NPL, N-acetylneuraminate lyase, Homo sapiens

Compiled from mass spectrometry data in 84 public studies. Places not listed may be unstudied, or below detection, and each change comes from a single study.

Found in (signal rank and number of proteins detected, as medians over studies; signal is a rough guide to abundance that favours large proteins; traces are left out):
  microglia	rank 600 of 7200 (1 study)
  monocyte-derived macrophages	rank 580 of 4300 (7 studies, 360 to 1400)
  circulating osteoprogenitor cells	rank 620 of 2900 (1 study)
  macrophages	rank 720 of 3600 (2 studies, 510 to 920)
  iPSC-derived macrophages	rank 860 of 4500 (4 studies, 460 to 1900)
  iPSC-derived microglia	rank 910 of 4800 (4 studies, 220 to 1700)
  reticulocytes	rank 470 of 1200 (1 study)
  pleura	rank 1100 of 5500 (1 study)
  kidney	rank 1000 of 4200 (4 studies, 910 to 1400)
  red blood cells	rank 520 of 930 (1 study)
  bone marrow reticulocytes	rank 730 of 1700 (1 study)
  Merkel cell carcinoma xenograft tumor (Homo sapiens with Mus musculus)	rank 1900 of 11000 (1 study)
  carotid atherosclerotic plaque	rank 1200 of 4400 (1 study)
  kidney tubulointerstitium	rank 1900 of 6800 (1 study)
  THP-1 macrophages	rank 2000 of 5500 (4 studies, 860 to 2200)
  sonicate fluid	rank 1400 of 2700 (1 study)
  neutrophils	rank 2000 of 5000 (1 study)
  THP-1 macrophages (Homo sapiens with Vaccinia virus)	rank 2600 of 7200 (1 study)
  vertebra	rank 2400 of 5700 (1 study)
  pelvis	rank 2400 of 5400 (1 study)
  Burkitt lymphoma tumor	rank 2300 of 4900 (1 study)
  melanoma	rank 2900 of 7300 (1 study)
  blood	rank 2000 of 3400 (1 study)
  lung tumor	rank 2600 of 5700 (2 studies, 1800 to 3400)
  blood platelets	rank 2100 of 3700 (2 studies)
  liver	rank 2800 of 6000 (7 studies, 2300 to 3700)
  transplanted colon organoids	rank 3000 of 6700 (1 study)
  lung	rank 3600 of 8800 (3 studies, 3500 to 3800)
  synovial membrane	rank 3200 of 7000 (1 study)
  pancreatic tumor	rank 3500 of 8200 (2 studies, 2900 to 4100)
  blood neutrophils	rank 2600 of 4500 (3 studies, 1900 to 2800)
  kidney cortex	rank 2700 of 4600 (2 studies, 2100 to 3200)
  skull	rank 2800 of 5100 (1 study)
  liver metastasis	rank 3400 of 7000 (1 study)
  ovarian tumor	rank 3800 of 7700 (2 studies, 3600 to 3900)
  vertebra bone marrow	rank 3200 of 5400 (1 study)
  bronchoalveolar lavage fluid	rank 3000 of 4600 (1 study)
  breast	rank 3900 of 7300 (1 study)
  K562 cells	rank 3900 of 6900 (2 studies, 2800 to 5100)
  bone marrow plasma cells	rank 3700 of 5900 (1 study)
  breast tumor	rank 4000 of 6700 (1 study)
  pelvis bone marrow	rank 3600 of 5500 (1 study)
  peripheral blood mononuclear cells	rank 4300 of 6600 (1 study)
  colorectal tumor	rank 5300 of 10000 (1 study)
  head and neck squamous cell carcinoma tumor	rank 5400 of 9200 (1 study)

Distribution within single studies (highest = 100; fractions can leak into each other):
  HCC2157 cells 100, HCC1937 cells 69, HCC1599 cells 64, SUM185PE cells 44, down to BT-549 cells 30
  MN-60 cells 100, 697 cells 82, NALM-6 cells 77, TALL-104 cells 66, down to PEER cells 7
  reticulocytes 100, bone marrow reticulocytes 59, red blood cells 31

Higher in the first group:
  COVID-19 patients vs healthy controls — high-abundance-protein-depleted serum from adult humans — 2-fold (n=7)
  hESC-macrophage engraftment vs no macrophages, day 3 — engineered cardiac microtissues from human embryonic stem cell-derived cardiomyocytes and fibroblasts — quantified only in Macrophage day 3 (n=7)
  day 11 vs day 7 of culture — human hematopoietic stem cells cultured ex vivo — 10-fold (n=4)
  day 7 vs day 0 of differentiation — human imBMEP-A immortalized bone marrow erythroid progenitor cells — 11-fold (n=8)
  imatinib vs untreated in K562 — human K562 chronic myeloid leukemia cells and their imatinib-resistant derivative ImR — 1.7-fold (n=4)
  lymphocyte-rich hepatocellular carcinoma vs adjacent normal tissue — formalin-fixed paraffin-embedded liver tissue from patients with hepatocellular carcinoma — 2.3-fold (n=13)
  hepatocellular carcinoma tumor vs adjacent non-tumorous liver — immune cell-depleted cell pellets (tumor, hepatocyte and stromal cells) from liver tissue of patients with hepatocellular carcinoma — 2.3-fold (n=29)
  M2a (M-CSF, then IL-4 and IL-13) vs M1 (GM-CSF, then LPS and IFN-γ) — primary human monocyte-derived macrophages differentiated in vitro from blood CD14+ monocytes — 41-fold (n=4)
  M2c (M-CSF, then IL-10) vs M1 (GM-CSF, then LPS and IFN-γ) — primary human monocyte-derived macrophages differentiated in vitro from blood CD14+ monocytes — 51-fold (n=4)
  DOT1L inhibitor plus EZH2 inhibitor vs DMSO — human OCI-Ly18 diffuse large B cell lymphoma cells — 1.8-fold (n=4)
  PMA-differentiated M0 macrophages vs undifferentiated THP-1 monocytes — PMA-differentiated human THP-1 macrophages vs human THP-1 cells — 17-fold (n=3)
  reconditioning with whole blood vs decellularized — tissue-engineered human veins — 5.7-fold (n=15)

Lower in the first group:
  miR-34a vs negative control siRNA — human HEK293T cells — 1.4-fold (n=5)
  day 21 of differentiation vs day 0 iPSCs — human Ff-I01 iPSCs differentiated into hepatocyte-like cells in 2D culture — 3-fold (n=3)
  M1 polarization (LPS + IFN-gamma) vs M2 polarization (IL-4 + IL-13) — in vitro polarized macrophages derived from blood monocytes of healthy donors — 7.7-fold (n=3)
  erythrocytes vs circulating reticulocytes — human erythrocytes isolated from peripheral blood vs human circulating reticulocytes isolated from peripheral blood — 3.1-fold (n=4)
  periprosthetic joint infection vs non-infectious arthroplasty failure — sonicate fluid from arthroplasty components removed at revision surgery from people — 2.8-fold (n=24)
  MVA infection (12 h) vs mock-infected (12 h) — PMA-differentiated human THP-1 macrophages — 1.8-fold (n=2)
  MVA infection with cytosine arabinoside (12 h) vs mock-infected (12 h) — PMA-differentiated human THP-1 macrophages — 1.8-fold (n=2)
  heat-inactivated MVA (12 h) vs mock-infected (12 h) — PMA-differentiated human THP-1 macrophages — 1.4-fold (n=2)
  M2-like polarization (IL-4 + IL-13) vs M0 macrophages — PMA-differentiated human THP-1 macrophages — 1.6-fold (n=3)